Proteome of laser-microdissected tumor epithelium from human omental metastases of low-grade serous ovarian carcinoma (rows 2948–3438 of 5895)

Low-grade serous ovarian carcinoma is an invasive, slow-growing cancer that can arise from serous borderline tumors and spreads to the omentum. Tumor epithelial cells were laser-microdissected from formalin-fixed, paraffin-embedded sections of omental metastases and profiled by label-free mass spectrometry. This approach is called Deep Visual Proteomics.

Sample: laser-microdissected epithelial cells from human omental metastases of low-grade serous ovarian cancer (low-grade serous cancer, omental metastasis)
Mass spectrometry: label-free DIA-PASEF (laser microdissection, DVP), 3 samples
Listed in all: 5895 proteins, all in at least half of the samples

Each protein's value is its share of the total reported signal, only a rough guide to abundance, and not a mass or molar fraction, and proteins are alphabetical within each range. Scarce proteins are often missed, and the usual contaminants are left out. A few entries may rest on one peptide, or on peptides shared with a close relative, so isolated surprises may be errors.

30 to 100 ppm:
ABCC1; ABCF1; ABCF3; ACAD8; ACOT13; ADRM1; AGO2; APLP2; APOL2; ARHGAP4; ARID1A; ASCC1; BAG5; BCS1L; BST1; C1S; CAB39L; CASP3; CAVIN3; CCDC8; CD59; CDC40; CDH24; CDK1; CDK2; CENPC; CLNS1A; CLPX.
CLSTN1; CLYBL; COA3; COPZ1; COQ8A; CORO7; DCAF8; DHTKD1; DNAJC11; DNAJC19; DNMT1; DOCK7; DOCK9; DRG2; ELANE; EPHB4; EPN1; EPS15; EXOSC6; FADD; FAM174A; FBXO7; FDFT1; FERMT2; FKBP15; GALNT12; GGPS1; GLTP.
GNAO1; GRK2; GTF2F1; GYG1; HPRT1; ILK; IRF3; ITGA2; IWS1; KRI1; LCN2; LYRM4; MANF; MAOA; MAP1LC3B2/MAP1LC3B/MAP1LC3A; MAP2K1; MAP2K2; MAP7; MARCKSL1; MCMBP; MLYCD; MMP14; MRPL20; MRPL23; MRPL4; MT-CO3; MTHFD1L; MTHFSD.
MTIF2; NIPBL; NKRF; NOC4L; NOSIP; NPLOC4; NPR1; NR2F2; NUP43; P4HA1; PAK1; PAPOLA; PAWR; PDP1; PFDN1; PKN1; PKN2; PLD2; POGLUT1; PPIL4; PPP1R13L; PRKRA; PTPRF; PTPRK; RBM47; RFC5; RIGI; SH2D4A.
SHPK; SLC12A7; STOML3; SYNPO; TACO1; TASOR2; TBX2; THBS2; TIMM10; TIMM13; TK2; TMBIM1; TMC4; TMEM63A; TRAPPC1; TRIOBP; TRMT2A; TRPS1; TSC2; TXLNA; UBA7; UQCC2; USP10; USP9X; VPS52; VTI1B; WASHC5; WDR13.
WIPI2; ZNF148.

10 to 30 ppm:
AARSD1; AATF; ABI1; ABT1; ACACA; ACSL1; ACSS1; ACTR1A.
ADAM17; AGA; AGPAT1; ALCAM; ALG2; ARID1B; ARMC8; ARPIN.
ARSD; ASNS; ATP2B3; ATP2C1; ATP9A; ATXN2; AVL9; BCKDHB.
BLMH; BNIP3L; BRAT1; C2CD5; C3orf38; CASP8; CCDC12; CCDC17.
CCNY; CD46; CEP135; CERT1; CFAP298; CHD1L; CHD3; CHMP6.
CIT; CKAP5; CLP1; COG3; COG8; COL4A2; CRABP1; CRAT.
CSNK1D; CTCF; CTSH; CUSTOS; CWC15; CWF19L1; CXorf38; CXXC1.
CYBC1; DCAF13; DCAF7; DDA1; DDI2; DDX31; DDX49; DENND2D.
DERPC; DES; DHX38; DMXL1; DNAJB6; DNAJC2; DNAJC7; DNTTIP2.
DPYD; DTD1; EFEMP1; EGFR; EIF2D; ELF1; ELMOD2; ELP3.
EML1; EP300; EP400; ERCC6L2; EXOC2; EXOC3; EXOC8; FAM178B.
FAM91A1; FBLN1; FBXO2; FHDC1; FNTB; FRMD8; G3BP2; GABARAPL1.
GABPA; GAK; GALNT1; GALNT6; GAS6; GATB; GBA1; GEMIN5.
GET1; GIGYF2; GNL1; GOLGA2; GPALPP1; GPX7; GRIPAP1; GRWD1.
GTF2B; GTF3C3; GTF3C5; HDAC6; HECTD1; HGH1; HIP1; HMGN3.
HOOK3; HSDL1; HSF1; ICAM1; IDUA; IGF2R; IGHG4; IGSF9.
IKBIP; IMP3; INPP4B; INTS2; INTS5; INTS6; ITGB5; ITIH1.
ITPRIP; JPT1; JUND; KCMF1; KDM4B; KIDINS220; KLC4; KPNA3.
LARP4B; LCMT1; LRP8; LRRC41; LRRFIP2; LRRK1; LYAR; MAFF.
MAP3K19; MAPRE3; MAX; MDC1; MDP1; METTL1; MIDEAS; MLF1.
MMP3; MMTAG2; MOCS3; MPHOSPH10; MPV17; MRC2; MRPL13; MRPL14.
MRPL21; MRPL27; MRPL41; MRPS15; MRPS30; MRPS35; MRPS9; MSH3.
MT-ATP6; MTA1; MTCL2; MTX3; MYCBP; NAA25; NADK2; NAPG.
NCBP2; NCBP2AS2; NCBP3; NCEH1; NDUFA5; NELFE; NEMF; NEMP1.
NHLRC2; NIP7; NOL10; NOL7; NOL9; NOP10; NOP14; NSD1.
NT5DC1; NUBP1; NUP188; NUP37; OGN; OXR1; PAF1; PAK1IP1.
PALMD; PARP4; PARP9; PARVA; PATL1; PBDC1; PBRM1; PCBD2.
PCMTD1; PDE3A; PDE4DIP; PDK1; PGGT1B; PHKB; PHKG2; PIH1D1.
PKD1L2; PLAA; PLBD2; PLCB3; PLD3; PLPP2; POLDIP2; POLR2L.
POLR3A; POP1; PPIP5K2; PPP1R10; PPP1R9B; PRKAB1; PRNP; PRPF38A.
PRPF38B; PRPF39; PRPS1; PRR14; PRRC2C; PTK2; PTPN3; PTRHD1.
PYM1; RAB23; RAB32; RAB34; RAB3B/RAB3C; RABGAP1; RABL2B; RBM26.
RBM27; RBMS1; RBPMS; RCN3; RDH11; RDX; REEP6; RETREG3.
RFX1; RIC1; RING1; RMDN1; RNMT; ROCK1; RPL22L1; RPS21.
RPTOR; RRAGA; RRP8; RSF1; RTN2; RUNX1; SAMD1; SAP130.
SAP30L; SEC13; SEC24A; SERPIND1; SHFL; SLC25A10; SLC30A7; SLC30A9.
SLC35F6; SLIT2; SLK; SNAP23; SPICE1; SPINT1; SPRY1; SRCAP.
STAG1; STARD10; STK38; STON2; STS; TBL2; TENT4A; THNSL1.
THOC3; THOP1; TIMM17B; TIMM21; TIMM29; TIPARP; TMED3; TMEM41A.
TMEM68; TOMM5; TOR4A; TRIM21; TRIM24; TRIP10; TSSC4; TUBGCP2.
TUBGCP3; UBASH3B; UBE3A; UBR5; UBXN1; URB2; USP47; UTP18.
VAMP7; VEZF1; VKORC1L1; VPS26B; VPS26C; VPS45; VPS51; WASHC4.
WDR26; WDR33; WDR37; WDR48; WDR55; WIZ; WRAP53; YIPF4.
YIPF6; ZC3H13; ZMYM2; ZNF713; ZPR1.